**Mus musculus Ktn1 – Kinectin [Q61595] (entries 1 to 220 of 440)**

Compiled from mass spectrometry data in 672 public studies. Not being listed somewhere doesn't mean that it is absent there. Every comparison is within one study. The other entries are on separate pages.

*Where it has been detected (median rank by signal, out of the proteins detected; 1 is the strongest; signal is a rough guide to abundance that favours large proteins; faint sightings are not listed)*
- KP-1 cells | no. 42 of 3600 (1 study)
- KPK cells | no. 51 of 3700 (1 study)
- B16-F10 cells | no. 76 of 7400 (1 study)
- MH22a cells | no. 81 of 6300 (1 study)
- cardiac endothelial cells | no. 63 of 2100 (1 study)
- embryo head | no. 120 of 7400 (1 study)
- E0771 cells | no. 120 of 6000 (1 study)
- ML-1 cells | no. 130 of 7000 (1 study)
- lung fibroblasts | no. 140 of 7100 (1 study)
- colon epithelium (Mus musculus with Citrobacter rodentium) | no. 140 of 6300 (1 study)
- B16 cells | no. 130 of 5600 (1 study)
- muscle satellite cells | no. 110 of 2700 (1 study)
- LLC cells | no. 160 of 5500 (1 study)
- diaphragm | no. 170 of 6100 (1 study)
- forebrain | no. 220 of 7600 (1 study)
- cortical astrocytes | no. 230 of 6500 (1 study)
- spinal cord neural stem cells | no. 220 of 5400 (1 study)
- cortical neurons (Mus musculus with West Nile virus) | no. 230 of 4800 (1 study)
- NSC-34 cells | no. 270 of 6300 (1 study)
- spinal cord stem cell cultures | no. 250 of 4900 (1 study)
- mini-oocytes | no. 310 of 6000 (1 study)
- skin fibroblasts | no. 320 of 5400 (1 study)
- fibroblasts | no. 370 of 6400 (2 studies, 260 to 480)
- Th2 cells | no. 400 of 7200 (2 studies, 280 to 520)
- MII oocytes | no. 340 of 5200 (3 studies, 330 to 1000)
- LM3 cells | no. 380 of 5800 (1 study)
- thalamus | no. 470 of 8800 (1 study)
- liver sinusoidal endothelial cells | no. 430 of 6500 (1 study)
- Y1 cells | no. 340 of 3400 (1 study)
- glomerular endothelial cells | no. 390 of 4000 (1 study)
- brain endothelial cells | no. 390 of 3700 (6 studies, 68 to 1700)
- anterior presomitic mesoderm | no. 570 of 7500 (1 study)
- pericytes | no. 470 of 5000 (1 study)
- posterior presomitic mesoderm | no. 570 of 7400 (1 study)
- full-grown oocytes | no. 380 of 3200 (2 studies, 260 to 500)
- lymph node T cells | no. 560 of 7000 (1 study)
- cortical projection neurons | no. 270 of 1400 (1 study)
- TtT/GF cells | no. 320 of 2000 (1 study)
- podocytes | no. 540 of 5500 (2 studies, 370 to 700)
- somites | no. 670 of 7500 (1 study)
- head | no. 600 of 5800 (1 study)
- liver endothelial cells | no. 510 of 4100 (1 study)
- Purkinje cells | no. 420 of 2600 (1 study)
- cultured hippocampal neurons | no. 560 of 4400 (1 study)
- mesangial cells | no. 500 of 3500 (1 study)
- late 1-cell embryo | no. 620 of 5200 (2 studies, 300 to 940)
- germinal vesicle oocytes | no. 550 of 3800 (2 studies, 420 to 670)
- colon epithelial cells | no. 620 of 4700 (5 studies, 190 to 780)
- glomeruli | no. 900 of 9700 (1 study)
- N9 microglia | no. 730 of 6300 (1 study)
- primary myoblasts | no. 660 of 5000 (2 studies, 190 to 1100)
- muscle | no. 550 of 3500 (2 studies, 370 to 730)
- MPC3 cells | no. 470 of 2500 (1 study)
- alveolar type 2 cells | no. 570 of 3700 (1 study)
- 1-cell embryo | no. 420 of 2000 (2 studies, 300 to 550)
- late 2-cell embryo | no. 680 of 5200 (2 studies, 290 to 1100)
- granulosa cells | no. 540 of 3200 (1 study)
- cardiomyocytes | no. 620 of 3900 (2 studies, 200 to 1000)
- blood progenitor cells | no. 910 of 8300 (1 study)
- embryo | no. 760 of 5400 (2 studies, 620 to 890)
- neural stem cells | no. 620 of 3600 (4 studies, 120 to 1100)
- cortical cultures (Mus musculus with Human alphaherpesvirus 1) | no. 660 of 4100 (1 study)
- osteoclasts | no. 620 of 3400 (1 study)
- metaphase II oocytes | no. 430 of 1600 (1 study)
- prefrontal cortex | no. 800 of 5600 (4 studies, 600 to 1100)
- NIH-3T3 cells | no. 770 of 4900 (7 studies, 220 to 1500)
- oocytes | no. 500 of 2000 (9 studies, middle half 350 to 720)
- embryonic stem cells | no. 820 of 4900 (26 studies, middle half 550 to 1600)
- neocortex | no. 840 of 5100 (1 study)
- lung adenocarcinoma cells | no. 880 of 5500 (1 study)
- lung neutrophils | no. 730 of 3800 (1 study)
- Th17 cells | no. 810 of 4600 (2 studies, 110 to 1500)
- neural retina | no. 950 of 6200 (2 studies, 460 to 1400)
- Pfa1 cells | no. 770 of 4100 (1 study)
- forebrain excitatory neurons | no. 820 of 4700 (1 study)
- 2-cell embryo | no. 520 of 1800 (2 studies, 410 to 640)
- mixed forebrain culture | no. 700 of 3300 (1 study)
- gastruloids | no. 870 of 5000 (1 study)
- cortical neurons | no. 880 of 5200 (8 studies, middle half 630 to 1200)
- dorsal root ganglion | no. 1100 of 7900 (3 studies, 87 to 1300)
- cortical GFP-negative cells | no. 780 of 3900 (2 studies, 700 to 860)
- left atrium | no. 910 of 5300 (2 studies, 310 to 1500)
- cerebral microvessels | no. 610 of 2300 (1 study)
- Hoxb8-FL cells | no. 650 of 2600 (1 study)
- heart | no. 760 of 3400 (31 studies, middle half 430 to 1200)
- cortical cultures | no. 670 of 2700 (2 studies, 640 to 710)
- gastric epithelial cells | no. 860 of 4400 (1 study)
- lung tumor | no. 940 of 5000 (2 studies, 860 to 1000)
- hepatoma cells | no. 1200 of 8600 (1 study)
- Neuro-2a cells | no. 970 of 5200 (4 studies, 400 to 1600)
- astrocytes | no. 1100 of 6800 (2 studies, 700 to 1500)
- aortic arch | no. 560 of 1700 (1 study)
- right ventricle | no. 950 of 4800 (4 studies, 360 to 2400)
- retina | no. 840 of 3800 (14 studies, middle half 410 to 1200)
- B cells | no. 1100 of 6000 (3 studies, 450 to 2800)
- right atrium | no. 1000 of 5500 (2 studies, 420 to 1700)
- CLU177 cells | no. 910 of 4100 (1 study)
- hippocampal slice culture | no. 600 of 1800 (1 study)
- left ventricle | no. 970 of 4700 (6 studies, 330 to 2600)
- skeletal muscle | no. 860 of 3600 (13 studies, middle half 540 to 1100)
- heart left ventricle | no. 720 of 2500 (6 studies, 170 to 960)
- intestinal organoids | no. 960 of 4600 (3 studies, 650 to 2900)
- MEF cells | no. 1000 of 5100 (1 study)
- lung tumor-derived cells | no. 620 of 1800 (1 study)
- bEnd.3 cells | no. 1100 of 5300 (2 studies, 370 to 1800)
- lens | no. 820 of 3100 (2 studies, 580 to 1100)
- intestine | no. 1300 of 7600 (3 studies, 1200 to 2700)
- activated splenocytes | no. 1100 of 5000 (1 study)
- embryonic cerebral cortex | no. 1200 of 6200 (2 studies, 900 to 1400)
- spermatogonia | no. 1200 of 5900 (2 studies, 650 to 1700)
- C2C12 cells | no. 1300 of 7200 (1 study)
- rectus femoris muscle | no. 800 of 2700 (1 study)
- tenocytes | no. 1300 of 6200 (1 study)
- Ba/F3 cells | no. 1200 of 5300 (2 studies, 1100 to 1200)
- inhibitory forebrain neurons | no. 990 of 3800 (1 study)
- 4-cell embryo | no. 670 of 1700 (4 studies, 410 to 1200)
- back skin | no. 970 of 3600 (1 study)
- mIMCD-3 cells | no. 1200 of 5100 (2 studies, 400 to 1900)
- reprogrammed hepatocytes | no. 1000 of 3800 (1 study)
- EpH4 cells | no. 700 of 1800 (1 study)
- embryonic fibroblasts | no. 1200 of 4800 (26 studies, middle half 720 to 1400)
- bone marrow-derived macrophages | no. 1300 of 6200 (6 studies, 470 to 3300)
- hepatocytes | no. 1400 of 6600 (3 studies, 750 to 2000)
- pre-B cells | no. 930 of 3100 (1 study)
- CT26 cells | no. 780 of 2100 (1 study)
- BV-2 cells | no. 1300 of 6000 (5 studies, 630 to 3000)
- cardiac outflow tract | no. 1300 of 6200 (1 study)
- heart infarct border zone | no. 920 of 2900 (1 study)
- skin | no. 1300 of 5400 (2 studies, 700 to 1800)
- frontal cortex | no. 1300 of 5400 (2 studies, 470 to 2100)
- kidney glomerulus | no. 1600 of 8800 (1 study)
- flexor digitorum brevis muscle | no. 720 of 1700 (1 study)
- cerebral cortex | no. 1200 of 5000 (13 studies, middle half 980 to 2100)
- bone marrow pro/pre-B cells | no. 1100 of 4200 (1 study)
- Pfa1 embryonic fibroblasts | no. 770 of 1900 (1 study)
- circle of Willis | no. 1100 of 4000 (1 study)
- brain | no. 1300 of 5200 (40 studies, middle half 540 to 2300)
- hippocampal CA pyramidal cell layer | no. 1100 of 3800 (1 study)
- quadriceps muscle | no. 1000 of 3100 (3 studies, 410 to 1400)
- extensor digitorum longus muscle | no. 1100 of 3400 (2 studies, 660 to 1500)
- blastocyst | no. 1200 of 4300 (4 studies, 660 to 1600)
- morula | no. 1000 of 3300 (3 studies, 990 to 1700)
- CGR8 cells | no. 1400 of 6000 (1 study)
- pluripotent stem cells | no. 1600 of 7000 (1 study)
- 8-cell embryo | no. 820 of 1900 (4 studies, 540 to 1400)
- CD8+ T cells | no. 1600 of 6700 (12 studies, middle half 1200 to 3200)
- lung | no. 1400 of 5400 (18 studies, middle half 960 to 2400)
- colon (Mus musculus with Citrobacter rodentium) | no. 1300 of 4700 (1 study)
- forepaw | no. 1200 of 3500 (1 study)
- pulmonary artery smooth muscle cells | no. 930 of 2200 (1 study)
- MIN6 cells | no. 1500 of 5600 (2 studies, 870 to 2100)
- C2C12 myotubes | no. 1200 of 3700 (4 studies, 590 to 1800)
- oocytes and preimplantation embryos | no. 1000 of 2600 (1 study)
- AML12 cells | no. 1500 of 5600 (2 studies, 910 to 2200)
- striatum | no. 1600 of 6100 (6 studies, 350 to 2700)
- kidney medullary cells | no. 1300 of 4200 (1 study)
- proximal colon | no. 1600 of 5900 (1 study)
- spleen B cells | no. 1600 of 5900 (2 studies, 1500 to 1700)
- brainstem | no. 1500 of 5000 (2 studies, 1400 to 1500)
- large intestine | no. 1800 of 7300 (1 study)
- pancreatic cancer organoids | no. 1500 of 5100 (1 study)
- cortico-hippocampal neurons | no. 1300 of 3800 (1 study)
- Hoxb8 progenitor cells | no. 1500 of 4800 (1 study)
- ovary | no. 1800 of 6900 (2 studies, 1100 to 2500)
- primary neurons | no. 2100 of 9200 (1 study)
- gastrocnemius muscle | no. 1300 of 3400 (5 studies, 1000 to 1700)
- muscle-tendon junction | no. 1300 of 3400 (1 study)
- activated B cells | no. 1900 of 7800 (2 studies, 870 to 3000)
- intestinal crypts | no. 1400 of 3800 (2 studies, 1100 to 1600)
- spleen | no. 1900 of 7000 (10 studies, middle half 1200 to 3000)
- cytotoxic T cells | no. 1800 of 6600 (5 studies, 1700 to 2100)
- thoracic aorta | no. 2000 of 7900 (1 study)
- hippocampal neurons | no. 1900 of 7300 (2 studies, 1600 to 2300)
- distal colon | no. 1700 of 6000 (1 study)
- dentate gyrus granule cell layer | no. 1400 of 3700 (1 study)
- small cell lung cancer cells | no. 1700 of 5700 (1 study)
- Paneth cells (Mus musculus with Salmonella enterica) | no. 1500 of 4600 (1 study)
- renal proximal tubule cells | no. 1000 of 2000 (1 study)
- soleus muscle | no. 1500 of 4500 (6 studies, 740 to 1800)
- stomach | no. 2000 of 7700 (3 studies, 1700 to 2200)
- paw skin | no. 1900 of 6900 (2 studies, 1800 to 2000)
- visceral adipose tissue | no. 2100 of 8700 (1 study)
- preCFU-E bone marrow progenitors | no. 1500 of 4400 (1 study)
- ventral tegmental area | no. 1300 of 3200 (1 study)
- calvarial osteoblasts | no. 1600 of 4800 (1 study)
- cortical thymic epithelial cells | no. 1300 of 2900 (1 study)
- glomerulus | no. 1700 of 5100 (4 studies, 860 to 2400)
- NCU10K cells | no. 1400 of 3600 (1 study)
- RAW264.7 cells (Mus musculus with Streptococcus suis) | no. 1200 of 2800 (1 study)
- tail tendon | no. 1100 of 2300 (1 study)
- pancreatic epithelial cells | no. 1700 of 5400 (1 study)
- muscle stem cells | no. 1800 of 5900 (2 studies, 1600 to 2000)
- MutuDC cells | no. 1900 of 6400 (1 study)
- subcutaneous adipose tissue | no. 2200 of 8700 (1 study)
- nucleus pulposus | no. 1500 of 4300 (1 study)
- Paneth cells | no. 1600 of 4600 (1 study)
- pancreatic cancer cells | no. 2000 of 7100 (1 study)
- spinal cord | no. 1400 of 3300 (3 studies, 1300 to 1900)
- dentate gyrus | no. 1700 of 4700 (1 study)
- ileum | no. 1900 of 6100 (1 study)
- T cells | no. 2000 of 6800 (2 studies, 1700 to 2300)
- GT1-7 cells | no. 1500 of 3700 (1 study)
- pancreatic islets | no. 1900 of 5700 (6 studies, 620 to 2400)
- corpus callosum | no. 1800 of 5100 (2 studies, 1000 to 2500)
- 3T3-L1 adipocytes | no. 1400 of 3000 (1 study)
- RIL-175 cells | no. 1100 of 1900 (1 study)
- neuroblastoma tumor | no. 2300 of 8200 (2 studies, 2200 to 2500)
- cecal submucosal edema | no. 1200 of 2100 (1 study)
- pancreas | no. 2200 of 7000 (3 studies, 230 to 2200)
- activated CD4+ T cells | no. 1800 of 4600 (2 studies, 1700 to 1900)
- triceps brachii muscle | no. 1200 of 2000 (1 study)
- sublingual gland | no. 1700 of 3900 (1 study)
- Hepa 1-6 cells | no. 2400 of 7800 (1 study)
- small intestine | no. 2100 of 6000 (2 studies, 2000 to 2200)
- cortex | no. 1800 of 4200 (1 study)
- hippocampus | no. 1900 of 4500 (31 studies, middle half 1200 to 2500)
- preMegE bone marrow progenitors | no. 1800 of 4200 (1 study)
- peritoneal mast cells | no. 1900 of 4700 (1 study)
- intestinal epithelial cells | no. 2400 of 7300 (1 study)
- cancer-associated fibroblasts | no. 2100 of 5500 (1 study)